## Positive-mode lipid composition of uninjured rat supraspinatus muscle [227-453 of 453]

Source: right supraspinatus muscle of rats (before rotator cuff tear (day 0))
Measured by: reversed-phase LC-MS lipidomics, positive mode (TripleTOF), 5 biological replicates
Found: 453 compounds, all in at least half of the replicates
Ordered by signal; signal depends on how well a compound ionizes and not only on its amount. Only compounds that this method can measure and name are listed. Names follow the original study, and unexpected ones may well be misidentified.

PE P-36:0; DG 32:2; PC 30:6; TG 60:8; PC 42:6; TG 54:8; PC 30:1; TG 58:3; PC 40:10; SM 38:2; SM 38:0; PE 42:7; PE 34:3; TG 60:10; PC 39:3; TG 57:7; TG 57:2; TG 60:9; DG 36:5; PC 41:6; DG 35:2; TG 55:1; TG 46:3; TG 51:6.
LPC 19:0; PS 40:4; PC 39:8; PC 34:5; PC 32:3; PE P-42:6; TG 52:7; LPC 16:1; SM 44:1; TG 60:5; LPE 22:4; PC 34:2; TG 44:2; SM 44:2; TG 53:0; TG 60:7; PE P-38:2; TG 44:1; PC 42:5; PC 41:5; PC 20:0; PC 44:12; DG 35:1; LPC 20:1.
TG 60:11; PC 40:2; DG 40:4; DG 33:1; CE 18:2; LPC 20:5; PC 21:3; PC 42:1; LPC 20:3; PC 33:4; TG 42:0; SM 40:4; SM 43:2; PE 32:0; TG 60:4; PE P-36:5; TG 60:6; LPC P-18:0; PC 25:3; TG 49:4; PC 22:2; PE P-35:0; LPE 20:3; TG 55:8.
DG 33:0; PE P-38:1; PC 36:7; PC 40:1; PC 40:0; SM 37:2; PC 37:0; SM 32:1; DG 36:0; LPC 15:0; PC 29:0; SM 41:4; PC 21:4; PC 17:0; PC 38:0; LPC 20:2; PC 23:5; DG 30:0; LPE 19:0; PE P-32:1; TG 59:5; LPC 24:0; PC 42:4; DG 37:2.
TG 56:1; DG 34:4; PE P-33:0; PC 41:4; DG 42:7; PE 40:7; LPC 20:0; PC 39:2; DG 37:3; PC 24:3; PC 21:1; TG 58:2; PC 44:6; DG 38:1; PE 32:1; PC 42:3; DG 35:3; DG 33:2; TG 42:1; SM 35:0; SM 39:2; TG 60:12; PS 40:1; PC 39:1.
PC 32:4; DG 38:7; TG 60:3; TG 59:4; TG 57:8; TG 42:2; SM 35:2; PC 25:2; LPC 22:4; PE P-42:4; DG 42:10; PS 40:8; TG 40:1; PC 31:2; LPC 18:3; DG 37:4; PE P-33:1; DG 35:0; LPC 14:0; TG 58:11; TG 59:3; PC 19:2; TG 57:9; SM 39:0.
LPC 17:1; TG 62:10; PC 44:5; DG 37:1; LPC 22:0; PE 32:2; TG 62:12; PC 38:9; PE 19:1; DG 40:2; PC 30:4; PC 28:0; PC 44:4; PC 34:6; MG 18:2; PE 36:6; TG 62:11; CE 17:0; PA 35:1; PC 41:1; PE 19:2; DG 40:3; DG 39:4; PE 33:1.
DG 32:3; PC 22:4; CE 22:6; TG 54:9; TG 62:5; LPC 24:1; TG 61:4; DG 36:6; PC 50:6; LPE 17:0; TG 62:7; TG 62:13; PC 22:5; CE 18:1; TG 56:10; DG 42:3; MG 22:5; MG 18:1; DG 42:2; CE 20:3; PC 18:0; PC 20:2; TG 62:8; CE 22:4.
SM 32:2; DG 30:1; LPC 23:0; PS 38:6; DG 42:5; DG 37:0; CE 16:0; TG 62:4; LPC 22:1; TG 59:2; SM 32:0; TG 58:1; SM 33:2; PC 36:2; MG 16:0; MG 18:0; TG 60:2; TG 56:0; DG 38:0; TG 62:14; DG 42:0; SM 31:1; DG 41:0; DG 40:0.
TG 62:3; DG 39:0; CE 20:5; TG 60:13; MG 20:0; CE 20:2; CE 16:1; MG 22:0; SM 30:1; CE 18:3; TG 61:2.